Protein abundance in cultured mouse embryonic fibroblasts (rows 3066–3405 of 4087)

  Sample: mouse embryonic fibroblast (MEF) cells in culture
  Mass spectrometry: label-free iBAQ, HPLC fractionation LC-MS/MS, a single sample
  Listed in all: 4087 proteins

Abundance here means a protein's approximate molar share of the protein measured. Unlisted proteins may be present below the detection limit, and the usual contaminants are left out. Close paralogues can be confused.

3066. Clns1a (Methylosome subunit pICln); 7.6 ppm
3067. H2bc12 (Histone H2B type 1-K); 7.6 ppm
3068. Zdhhc13 (Palmitoyltransferase ZDHHC13); 7.6 ppm
3069. Znf638 (Zinc finger protein 638); 7.6 ppm
3070. Msto1 (Protein misato homolog 1); 7.5 ppm
3071. Ide (Insulin-degrading enzyme); 7.5 ppm
3072. Cd248 (Endosialin); 7.5 ppm
3073. Prpf31 (U4/U6 small nuclear ribonucleoprotein Prp31); 7.5 ppm
3074. Mta3 (Metastasis-associated protein MTA3); 7.5 ppm
3075. Umps (Uridine 5'-monophosphate synthase); 7.5 ppm
3076. Casp8ap2 (CASP8-associated protein 2); 7.5 ppm
3077. Mat2b (Methionine adenosyltransferase 2 subunit beta); 7.5 ppm
3078. Lrch4 (Leucine-rich repeat and calponin homology domain-containing protein 4); 7.5 ppm
3079. Pno1 (RNA-binding protein PNO1); 7.5 ppm
3080. Tradd (Tumor necrosis factor receptor type 1-associated DEATH domain protein); 7.5 ppm
3081. Cwc27 (Spliceosome-associated protein CWC27 homolog); 7.4 ppm
3082. Cul2 (Cullin-2); 7.4 ppm
3083. Aqr (RNA helicase aquarius); 7.4 ppm
3084. Ccdc126 (Coiled-coil domain-containing protein 126); 7.4 ppm
3085. Il1rap (Interleukin-1 receptor accessory protein); 7.4 ppm
3086. Pkn2 (Serine/threonine-protein kinase N2); 7.4 ppm
3087. Ptpa (Serine/threonine-protein phosphatase 2A activator); 7.4 ppm
3088. Srgap2 (SLIT-ROBO Rho GTPase-activating protein 2); 7.4 ppm
3089. Slc1a3 (Excitatory amino acid transporter 1); 7.4 ppm
3090. Pfkm (ATP-dependent 6-phosphofructokinase, muscle type); 7.4 ppm
3091. Raet1b (Retinoic acid early-inducible protein 1-beta); 7.4 ppm
3092. Oxsr1 (Serine/threonine-protein kinase OSR1); 7.3 ppm
3093. Gtf2e2 (General transcription factor IIE subunit 2); 7.3 ppm
3094. Tex10 (Testis-expressed protein 10); 7.3 ppm
3095. Ankrd17 (Ankyrin repeat domain-containing protein 17); 7.3 ppm
3096. Dnttip2 (Deoxynucleotidyltransferase terminal-interacting protein 2); 7.3 ppm
3097. Dhtkd1 (2-oxoadipate dehydrogenase complex component E1); 7.3 ppm
3098. Tbl3 (Transducin beta-like protein 3); 7.3 ppm
3099. Cnot3 (CCR4-NOT transcription complex subunit 3); 7.3 ppm
3100. Larp7 (La-related protein 7); 7.2 ppm
3101. Ube2s (Ubiquitin-conjugating enzyme E2 S); 7.2 ppm
3102. Pxn (Paxillin); 7.2 ppm
3103. Parp12 (Protein mono-ADP-ribosyltransferase PARP12); 7.2 ppm
3104. Serhl (Serine hydrolase-like protein); 7.2 ppm
3105. Sirpa (Tyrosine-protein phosphatase non-receptor type substrate 1); 7.2 ppm
3106. Luc7l (Putative RNA-binding protein Luc7-like 1); 7.2 ppm
3107. Dok1 (Docking protein 1); 7.1 ppm
3108. Traf4 (TNF receptor-associated factor 4); 7.1 ppm
3109. Snx8 (Sorting nexin-8); 7.1 ppm
3110. Dguok (Deoxyguanosine kinase, mitochondrial); 7.1 ppm
3111. Itpr1 (Inositol 1,4,5-trisphosphate-gated calcium channel ITPR1); 7.1 ppm
3112. Eif2b2 (Translation initiation factor eIF2B subunit beta); 7.1 ppm
3113. Rrp1 (Ribosomal RNA processing protein 1 homolog A); 7.1 ppm
3114. Dpp7 (Dipeptidyl peptidase 2); 7.1 ppm
3115. Fam76b (Protein FAM76B); 7.1 ppm
3116. Ephb3 (Ephrin type-B receptor 3); 7.1 ppm
3117. Exoc8 (Exocyst complex component 8); 7.1 ppm
3118. Ylpm1 (YLP motif-containing protein 1); 7 ppm
3119. Naa35 (N-alpha-acetyltransferase 35, NatC auxiliary subunit); 7 ppm
3120. Rrp8 (Ribosomal RNA-processing protein 8); 7 ppm
3121. Mrps18a (Large ribosomal subunit protein mL66); 7 ppm
3122. Ube2v2 (Ubiquitin-conjugating enzyme E2 variant 2); 7 ppm
3123. Adprh (ADP-ribosylhydrolase ARH1); 7 ppm
3124. Gnpat (Dihydroxyacetone phosphate acyltransferase); 7 ppm
3125. Slc5a3 (Sodium/myo-inositol cotransporter); 7 ppm
3126. Stk4 (Serine/threonine-protein kinase 4); 7 ppm
3127. Mtfr1 (Mitochondrial fission regulator 1); 7 ppm
3128. Myo10 (Unconventional myosin-X); 6.9 ppm
3129. Wdr6 (tRNA (34-2'-O)-methyltransferase regulator WDR6); 6.9 ppm
3130. Plaa (Phospholipase A-2-activating protein); 6.9 ppm
3131. Ube2r2 (Ubiquitin-conjugating enzyme E2 R2); 6.9 ppm
3132. Ppan (Suppressor of SWI4 1 homolog); 6.9 ppm
3133. Mrtfb (Myocardin-related transcription factor B); 6.9 ppm
3134. Tor1a (Torsin-1A); 6.9 ppm
3135. Tspan9 (Tetraspanin-9); 6.8 ppm
3136. Stard3 (StAR-related lipid transfer protein 3); 6.8 ppm
3137. Fcho2 (F-BAR domain only protein 2); 6.8 ppm
3138. Adam17 (Disintegrin and metalloproteinase domain-containing protein 17); 6.8 ppm
3139. Rbm19 (Probable RNA-binding protein 19); 6.8 ppm
3140. Ppp4c (Serine/threonine-protein phosphatase 4 catalytic subunit); 6.8 ppm
3141. Map2k4 (Dual specificity mitogen-activated protein kinase kinase 4); 6.8 ppm
3142. Dennd10 (DENN domain-containing protein 10); 6.7 ppm
3143. Ints3 (Integrator complex subunit 3); 6.7 ppm
3144. Mical2 ([F-actin]-monooxygenase MICAL2); 6.7 ppm
3145. Sdhaf4 (Succinate dehydrogenase assembly factor 4, mitochondrial); 6.7 ppm
3146. Prmt5 (Protein arginine N-methyltransferase 5); 6.7 ppm
3147. Mepce (7SK snRNA methylphosphate capping enzyme); 6.7 ppm
3148. Spart (Spartin); 6.7 ppm
3149. Itga9 (Integrin alpha-9); 6.7 ppm
3150. Mtfmt (Methionyl-tRNA formyltransferase, mitochondrial); 6.7 ppm
3151. Hsdl1 (Inactive hydroxysteroid dehydrogenase-like protein 1); 6.6 ppm
3152. Eri1 (3'-5' exoribonuclease 1); 6.6 ppm
3153. Mcm2 (DNA replication licensing factor MCM2); 6.6 ppm
3154. Triobp (TRIO and F-actin-binding protein); 6.6 ppm
3155. Ndufaf4 (NADH dehydrogenase [ubiquinone] 1 alpha subcomplex assembly factor 4); 6.6 ppm
3156. Myo9b (Unconventional myosin-IXb); 6.6 ppm
3157. Endod1 (Endonuclease domain-containing 1 protein); 6.6 ppm
3158. Osbpl8 (Oxysterol-binding protein-related protein 8); 6.6 ppm
3159. Cox19 (Cytochrome c oxidase assembly protein COX19); 6.6 ppm
3160. Emg1 (Ribosomal RNA small subunit methyltransferase NEP1); 6.6 ppm
3161. Slc38a7 (Sodium-coupled neutral amino acid transporter 7); 6.6 ppm
3162. Tox4 (TOX high mobility group box family member 4); 6.5 ppm
3163. Ldlr (Low-density lipoprotein receptor); 6.5 ppm
3164. Cemip2 (Cell surface hyaluronidase); 6.5 ppm
3165. Xab2 (Pre-mRNA-splicing factor SYF1); 6.5 ppm
3166. Ubl4a (Ubiquitin-like protein 4A); 6.5 ppm
3167. Utp18 (U3 small nucleolar RNA-associated protein 18 homolog); 6.5 ppm
3168. Rars2 (Probable arginine--tRNA ligase, mitochondrial); 6.5 ppm
3169. Gpat4 (Glycerol-3-phosphate acyltransferase 4); 6.5 ppm
3170. Rcl1 (RNA 3'-terminal phosphate cyclase-like protein); 6.5 ppm
3171. Rnf40 (E3 ubiquitin-protein ligase BRE1B); 6.4 ppm
3172. Serping1 (Plasma protease C1 inhibitor); 6.4 ppm
3173. Fbxl20 (F-box/LRR-repeat protein 20); 6.4 ppm
3174. Abhd6 (Monoacylglycerol lipase ABHD6); 6.4 ppm
3175. Prmt3 (Protein arginine N-methyltransferase 3); 6.4 ppm
3176. Slc30a1 (Proton-coupled zinc antiporter SLC30A1); 6.4 ppm
3177. Fars2 (Phenylalanine--tRNA ligase, mitochondrial); 6.4 ppm
3178. Retreg3 (Reticulophagy regulator 3); 6.4 ppm
3179. Dmac2l (ATP synthase subunit s, mitochondrial); 6.3 ppm
3180. Cdc73 (Parafibromin); 6.3 ppm
3181. Entpd5 (Ectonucleoside triphosphate diphosphohydrolase 5); 6.3 ppm
3182. Slc35e1 (Solute carrier family 35 member E1); 6.3 ppm
3183. Gemin6 (Gem-associated protein 6); 6.3 ppm
3184. Dcbld2 (Discoidin, CUB and LCCL domain-containing protein 2); 6.3 ppm
3185. Zc3h11a (Zinc finger CCCH domain-containing protein 11A); 6.3 ppm
3186. Mia2 (Melanoma inhibitory activity protein 2); 6.3 ppm
3187. Pik3cb (Phosphatidylinositol 4,5-bisphosphate 3-kinase catalytic subunit beta isoform); 6.3 ppm
3188. Ndufaf7 (Protein arginine methyltransferase NDUFAF7, mitochondrial); 6.3 ppm
3189. Ddx50 (ATP-dependent RNA helicase DDX50); 6.3 ppm
3190. Ctcf (Transcriptional repressor CTCF); 6.2 ppm
3191. Htatsf1 (17S U2 SnRNP complex component HTATSF1); 6.2 ppm
3192. Nceh1 (Neutral cholesterol ester hydrolase 1); 6.2 ppm
3193. Tusc3 (Dolichyl-diphosphooligosaccharide--protein glycosyltransferase subunit TUSC3); 6.2 ppm
3194. Grb14 (Growth factor receptor-bound protein 14); 6.2 ppm
3195. Parp9 (Protein mono-ADP-ribosyltransferase PARP9); 6.2 ppm
3196. Map2 (Microtubule-associated protein 2); 6.2 ppm
3197. Eed (Polycomb protein EED); 6.2 ppm
3198. Rbm5 (RNA-binding protein 5); 6.2 ppm
3199. Igsf8 (Immunoglobulin superfamily member 8); 6.2 ppm
3200. Bysl (Bystin); 6.2 ppm
3201. Ext2 (Exostosin-2); 6.2 ppm
3202. Eml4 (Echinoderm microtubule-associated protein-like 4); 6.1 ppm
3203. Atp9b (Probable phospholipid-transporting ATPase IIB); 6.1 ppm
3204. Krr1 (KRR1 small subunit processome component homolog); 6.1 ppm
3205. Numbl (Numb-like protein); 6.1 ppm
3206. Paf1 (RNA polymerase II-associated factor 1 homolog); 6.1 ppm
3207. Vps18 (Vacuolar protein sorting-associated protein 18 homolog); 6.1 ppm
3208. Hkdc1 (Hexokinase HKDC1); 6.1 ppm
3209. Snapin (SNARE-associated protein Snapin); 6.1 ppm
3210. Rpusd4 (Pseudouridylate synthase RPUSD4, mitochondrial); 6.1 ppm
3211. H2-T23 (H-2 class I histocompatibility antigen, D-37 alpha chain); 6.1 ppm
3212. Cetn2 (Centrin-2); 6.1 ppm
3213. Nob1 (RNA-binding protein NOB1); 6.1 ppm
3214. Kif15 (Kinesin-like protein KIF15); 6.1 ppm
3215. Homer3 (Homer protein homolog 3); 6.1 ppm
3216. Pdcd4 (Programmed cell death protein 4); 6.1 ppm
3217. Abcd1 (ATP-binding cassette sub-family D member 1); 6 ppm
3218. Gask1b (Golgi-associated kinase 1B); 6 ppm
3219. Acsl5 (Long-chain-fatty-acid--CoA ligase 5); 6 ppm
3220. Pros1 (Vitamin K-dependent protein S); 6 ppm
3221. Fcf1 (rRNA-processing protein FCF1 homolog); 6 ppm
3222. Msi1 (RNA-binding protein Musashi homolog 1); 6 ppm
3223. Zfp36l1 (mRNA decay activator protein ZFP36L1); 6 ppm
3224. Rab6b (Ras-related protein Rab-6B); 6 ppm
3225. Mbnl1 (Muscleblind-like protein 1); 5.9 ppm
3226. Cc2d1b (Coiled-coil and C2 domain-containing protein 1B); 5.9 ppm
3227. Gdi1 (Rab GDP dissociation inhibitor alpha); 5.9 ppm
3228. Kyat3 (Kynurenine--oxoglutarate transaminase 3); 5.9 ppm
3229. Ears2 (Nondiscriminating glutamyl-tRNA synthetase EARS2, mitochondrial); 5.9 ppm
3230. Kif23 (Kinesin-like protein KIF23); 5.9 ppm
3231. Jam3 (Junctional adhesion molecule C); 5.9 ppm
3232. Rida (2-iminobutanoate/2-iminopropanoate deaminase); 5.9 ppm
3233. Acsl1 (Long-chain-fatty-acid--CoA ligase 1); 5.9 ppm
3234. Ptpn14 (Tyrosine-protein phosphatase non-receptor type 14); 5.9 ppm
3235. Ranbp3 (Ran-binding protein 3); 5.9 ppm
3236. Cdk11b (Cyclin-dependent kinase 11B); 5.9 ppm
3237. Oxsm (3-oxoacyl-[acyl-carrier-protein] synthase, mitochondrial); 5.9 ppm
3238. Ssu72 (RNA polymerase II subunit A C-terminal domain phosphatase SSU72); 5.8 ppm
3239. Atosa (Atos homolog protein A); 5.8 ppm
3240. Carmil1 (F-actin-uncapping protein LRRC16A); 5.8 ppm
3241. Cdk9 (Cyclin-dependent kinase 9); 5.8 ppm
3242. Gnpnat1 (Glucosamine 6-phosphate N-acetyltransferase); 5.8 ppm
3243. Lsg1 (Large subunit GTPase 1 homolog); 5.8 ppm
3244. Phldb1 (Pleckstrin homology-like domain family B member 1); 5.8 ppm
3245. Cars1 (Cysteine--tRNA ligase, cytoplasmic); 5.8 ppm
3246. Qtrt1 (Queuine tRNA-ribosyltransferase catalytic subunit 1); 5.8 ppm
3247. Gas6 (Growth arrest-specific protein 6); 5.8 ppm
3248. Ckmt1 (Creatine kinase U-type, mitochondrial); 5.7 ppm
3249. Washc5 (WASH complex subunit 5); 5.7 ppm
3250. Exoc3 (Exocyst complex component 3); 5.7 ppm
3251. Lrrc57 (Leucine-rich repeat-containing protein 57); 5.7 ppm
3252. Adk (Adenosine kinase); 5.7 ppm
3253. Slx9 (Ribosome biogenesis protein SLX9 homolog); 5.7 ppm
3254. Ubqln1 (Ubiquilin-1); 5.7 ppm
3255. Nudt16 (U8 snoRNA-decapping enzyme); 5.6 ppm
3256. Rcor1 (REST corepressor 1); 5.6 ppm
3257. Morf4l2 (Mortality factor 4-like protein 2); 5.6 ppm
3258. Dcps (m7GpppX diphosphatase); 5.6 ppm
3259. Twsg1 (Twisted gastrulation protein homolog 1); 5.6 ppm
3260. Nol10 (Nucleolar protein 10); 5.6 ppm
3261. Slc25a16 (Solute carrier family 25 member 16); 5.5 ppm
3262. Osbpl5 (Oxysterol-binding protein-related protein 5); 5.5 ppm
3263. Kpna1 (Importin subunit alpha-5); 5.5 ppm
3264. Dhx29 (ATP-dependent RNA helicase DHX29); 5.5 ppm
3265. Rab2b (Ras-related protein Rab-2B); 5.5 ppm
3266. Vrk1 (Serine/threonine-protein kinase VRK1); 5.5 ppm
3267. Rnaseh2c (Ribonuclease H2 subunit C); 5.5 ppm
3268. Zc3h4 (Zinc finger CCCH domain-containing protein 4); 5.5 ppm
3269. Mtmr9 (Myotubularin-related protein 9); 5.5 ppm
3270. Mecp2 (Methyl-CpG-binding protein 2); 5.5 ppm
3271. Stat2 (Signal transducer and activator of transcription 2); 5.5 ppm
3272. Pard6b (Partitioning defective 6 homolog beta); 5.5 ppm
3273. Plat (Tissue-type plasminogen activator); 5.5 ppm
3274. Usp8 (Ubiquitin carboxyl-terminal hydrolase 8); 5.5 ppm
3275. Ccdc51 (Mitochondrial potassium channel); 5.4 ppm
3276. Cd109 (CD109 antigen); 5.4 ppm
3277. Tsc22d1 (TSC22 domain family protein 1); 5.4 ppm
3278. Myo18a (Unconventional myosin-XVIIIa); 5.4 ppm
3279. Fsbp (Fibrinogen silencer-binding protein); 5.4 ppm
3280. Trip10 (Cdc42-interacting protein 4); 5.4 ppm
3281. Trim59 (Tripartite motif-containing protein 59); 5.4 ppm
3282. Ttc1 (Tetratricopeptide repeat protein 1); 5.4 ppm
3283. Strip1 (Striatin-interacting protein 1); 5.4 ppm
3284. Ppme1 (Protein phosphatase methylesterase 1); 5.4 ppm
3285. Exoc2 (Exocyst complex component 2); 5.4 ppm
3286. Nop14 (Nucleolar protein 14); 5.4 ppm
3287. Ecpas (Proteasome adapter and scaffold protein ECM29); 5.4 ppm
3288. Pigx (GPI alpha-1,4-mannosyltransferase I, stabilizing subunit); 5.4 ppm
3289. Ttll12 (Tubulin--tyrosine ligase-like protein 12); 5.3 ppm
3290. Cpsf1 (Cleavage and polyadenylation specificity factor subunit 1); 5.3 ppm
3291. Nudt17 (m7GpppN-mRNA hydrolase NUDT17); 5.3 ppm
3292. Cggbp1 (CGG triplet repeat-binding protein 1); 5.3 ppm
3293. Mrpl2 (Large ribosomal subunit protein uL2m); 5.3 ppm
3294. Mcm6 (DNA replication licensing factor MCM6); 5.3 ppm
3295. Dpp4 (Dipeptidyl peptidase 4); 5.3 ppm
3296. Zdhhc5 (Palmitoyltransferase ZDHHC5); 5.3 ppm
3297. Tp53bp1 (TP53-binding protein 1); 5.3 ppm
3298. Kif2c (Kinesin-like protein KIF2C); 5.3 ppm
3299. Shmt1 (Serine hydroxymethyltransferase, cytosolic); 5.3 ppm
3300. Rpa2 (Replication protein A 32 kDa subunit); 5.3 ppm
3301. Dtx3l (E3 ubiquitin-protein ligase DTX3L); 5.2 ppm
3302. Atp6v0a2 (V-type proton ATPase 116 kDa subunit a 2); 5.2 ppm
3303. Rbmx (RNA-binding motif protein, X chromosome); 5.2 ppm
3304. Dars2 (Aspartate--tRNA ligase, mitochondrial); 5.2 ppm
3305. Bcl2l1 (Bcl-2-like protein 1); 5.2 ppm
3306. Rcc1l (RCC1-like G exchanging factor-like protein); 5.2 ppm
3307. Gxylt1 (Glucoside xylosyltransferase 1); 5.2 ppm
3308. Txnip (Thioredoxin-interacting protein); 5.2 ppm
3309. Ppp2r5c (Serine/threonine-protein phosphatase 2A 56 kDa regulatory subunit gamma isoform); 5.2 ppm
3310. Bicd2 (Protein bicaudal D homolog 2); 5.2 ppm
3311. Ptpra (Receptor-type tyrosine-protein phosphatase alpha); 5.2 ppm
3312. Elac2 (Zinc phosphodiesterase ELAC protein 2); 5.1 ppm
3313. Abcb8 (Mitochondrial potassium channel ATP-binding subunit); 5.1 ppm
3314. Rcbtb2 (RCC1 and BTB domain-containing protein 2); 5.1 ppm
3315. Exosc10 (Exosome complex component 10); 5.1 ppm
3316. Dcaf7 (DDB1- and CUL4-associated factor 7); 5.1 ppm
3317. Cyrib (CYFIP-related Rac1 interactor B); 5.1 ppm
3318. Col11a1 (Collagen alpha-1(XI) chain); 5.1 ppm
3319. Mapkapk2 (MAP kinase-activated protein kinase 2); 5.1 ppm
3320. Adissp (Adipose-secreted signaling protein); 5 ppm
3321. Dse (Dermatan-sulfate epimerase); 5 ppm
3322. Trim56 (E3 ubiquitin-protein ligase TRIM56); 5 ppm
3323. Atp11a (Phospholipid-transporting ATPase IH); 5 ppm
3324. Atp7a (Copper-transporting ATPase 1); 5 ppm
3325. Srsf4 (Serine/arginine-rich splicing factor 4); 5 ppm
3326. Med15 (Mediator of RNA polymerase II transcription subunit 15); 5 ppm
3327. Slc25a30 (Kidney mitochondrial carrier protein 1); 5 ppm
3328. Clcn5 (H(+)/Cl(-) exchange transporter 5); 5 ppm
3329. Elp3 (Elongator complex protein 3); 5 ppm
3330. Brd4 (Bromodomain-containing protein 4); 4.9 ppm
3331. Itga1 (Integrin alpha-1); 4.9 ppm
3332. Drg2 (Developmentally-regulated GTP-binding protein 2); 4.9 ppm
3333. Sbno1 (Protein strawberry notch homolog 1); 4.9 ppm
3334. Ctsc (Dipeptidyl peptidase 1); 4.9 ppm
3335. Noc2l (Nucleolar complex protein 2 homolog); 4.9 ppm
3336. Fnta (Protein farnesyltransferase/geranylgeranyltransferase type-1 subunit alpha); 4.9 ppm
3337. Nit2 (Omega-amidase NIT2); 4.9 ppm
3338. Gab1 (GRB2-associated-binding protein 1); 4.9 ppm
3339. Tmem201 (Transmembrane protein 201); 4.9 ppm
3340. Igbp1 (Immunoglobulin-binding protein 1); 4.9 ppm
3341. Ppil4 (Peptidyl-prolyl cis-trans isomerase-like 4); 4.8 ppm
3342. Septin10 (Septin-10); 4.8 ppm
3343. Ube2j1 (Ubiquitin-conjugating enzyme E2 J1); 4.8 ppm
3344. Auh (Methylglutaconyl-CoA hydratase, mitochondrial); 4.8 ppm
3345. Rbm4b (RNA-binding protein 4B); 4.8 ppm
3346. Rabep2 (Rab GTPase-binding effector protein 2); 4.8 ppm
3347. Alas1 (5-aminolevulinate synthase, non-specific, mitochondrial); 4.8 ppm
3348. Pfas (Phosphoribosylformylglycinamidine synthase); 4.8 ppm
3349. Uba6 (Ubiquitin-like modifier-activating enzyme 6); 4.8 ppm
3350. Hscb (Iron-sulfur cluster co-chaperone protein HscB); 4.8 ppm
3351. Ddr2 (Discoidin domain-containing receptor 2); 4.8 ppm
3352. Mgrn1 (E3 ubiquitin-protein ligase MGRN1); 4.7 ppm
3353. Ubqln4 (Ubiquilin-4); 4.7 ppm
3354. Nvl (Nuclear valosin-containing protein-like); 4.7 ppm
3355. Xpo5 (Exportin-5); 4.7 ppm
3356. Stambp (STAM-binding protein); 4.7 ppm
3357. Epn2 (Epsin-2); 4.7 ppm
3358. Rint1 (RAD50-interacting protein 1); 4.7 ppm
3359. Cep290 (Centrosomal protein of 290 kDa); 4.7 ppm
3360. Gnl1 (Guanine nucleotide-binding protein-like 1); 4.7 ppm
3361. Ddx24 (ATP-dependent RNA helicase DDX24); 4.7 ppm
3362. Leo1 (RNA polymerase-associated protein LEO1); 4.7 ppm
3363. Slc30a6 (Zinc transporter 6); 4.7 ppm
3364. Sirt1 (NAD-dependent protein deacetylase sirtuin-1); 4.6 ppm
3365. Hpf1 (Histone PARylation factor 1); 4.6 ppm
3366. Mettl16 (RNA N(6)-adenosine-methyltransferase METTL16); 4.6 ppm
3367. Wdr77 (Methylosome protein WDR77); 4.6 ppm
3368. Pla2g12a (Group XIIA secretory phospholipase A2); 4.6 ppm
3369. Hdhd5 (Haloacid dehalogenase-like hydrolase domain-containing 5); 4.6 ppm
3370. Slc25a36 (Solute carrier family 25 member 36); 4.6 ppm
3371. Vcan (Versican core protein); 4.6 ppm
3372. Gss (Glutathione synthetase); 4.6 ppm
3373. Ddx20 (Probable ATP-dependent RNA helicase DDX20); 4.6 ppm
3374. Slc30a9 (Proton-coupled zinc antiporter SLC30A9, mitochondrial); 4.6 ppm
3375. Agpat5 (1-acyl-sn-glycerol-3-phosphate acyltransferase epsilon); 4.6 ppm
3376. Opa3 (Optic atrophy 3 protein homolog); 4.6 ppm
3377. Tmem192 (Transmembrane protein 192); 4.6 ppm
3378. Abcb7 (Iron-sulfur clusters transporter ABCB7, mitochondrial); 4.6 ppm
3379. Gpx3 (Glutathione peroxidase 3); 4.6 ppm
3380. Ccm2 (Cerebral cavernous malformations protein 2 homolog); 4.5 ppm
3381. Ankrd13a (Ankyrin repeat domain-containing protein 13A); 4.5 ppm
3382. Hycc1 (Hyccin); 4.5 ppm
3383. Ppp1r7 (Protein phosphatase 1 regulatory subunit 7); 4.5 ppm
3384. Trappc12 (Trafficking protein particle complex subunit 12); 4.5 ppm
3385. Wdr74 (WD repeat-containing protein 74); 4.5 ppm
3386. L2hgdh (L-2-hydroxyglutarate dehydrogenase, mitochondrial); 4.4 ppm
3387. Ubl7 (Ubiquitin-like protein 7); 4.4 ppm
3388. Synpo2 (Synaptopodin-2); 4.4 ppm
3389. Trim32 (E3 ubiquitin-protein ligase TRIM32); 4.4 ppm
3390. Pdpr (Pyruvate dehydrogenase phosphatase regulatory subunit, mitochondrial); 4.4 ppm
3391. Wdr3 (WD repeat-containing protein 3); 4.4 ppm
3392. Bmp1 (Bone morphogenetic protein 1); 4.4 ppm
3393. Lpcat1 (Lysophosphatidylcholine acyltransferase 1); 4.4 ppm
3394. Pip4k2a (Phosphatidylinositol 5-phosphate 4-kinase type-2 alpha); 4.4 ppm
3395. Capn1 (Calpain-1 catalytic subunit); 4.3 ppm
3396. Vps28 (Vacuolar protein sorting-associated protein 28 homolog); 4.3 ppm
3397. Mre11 (Double-strand break repair protein MRE11); 4.3 ppm
3398. Crnkl1 (Crooked neck-like protein 1); 4.3 ppm
3399. Blmh (Bleomycin hydrolase); 4.3 ppm
3400. Samd4b (Protein Smaug homolog 2); 4.3 ppm
3401. Osbpl11 (Oxysterol-binding protein-related protein 11); 4.3 ppm
3402. Lemd3 (Inner nuclear membrane protein Man1); 4.3 ppm
3403. Kif1c (Kinesin-like protein KIF1C); 4.3 ppm
3404. Arhgap5 (Rho GTPase-activating protein 5); 4.3 ppm
3405. Gprc5a (Retinoic acid-induced protein 3); 4.3 ppm